== Chlamydomonas reinhardtii BIP1 (Binding protein 1) ==

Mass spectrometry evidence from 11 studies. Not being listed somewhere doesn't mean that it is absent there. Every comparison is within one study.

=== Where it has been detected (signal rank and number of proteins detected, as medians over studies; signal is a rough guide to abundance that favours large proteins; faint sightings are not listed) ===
cultured cells — no. 170 of 1900 (9 studies, middle half 120 to 230)

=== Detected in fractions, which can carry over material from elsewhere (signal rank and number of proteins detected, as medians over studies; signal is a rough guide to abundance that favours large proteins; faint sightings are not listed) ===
cultured cells, mitochondria — no. 130 of 600 (1 study)
cultured cells, thylakoid membranes — no. 190 of 1300 (1 study)
cultured cells, extracellular vesicles — no. 340 of 1400 (1 study)

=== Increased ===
Chlamydomonas reinhardtii cells grown photoautotrophically in TP medium (strains CC-124, CC-125 and CC-4375 IFT46::YFP) | high light for 24 h vs normal light | 2.1-fold (n=12)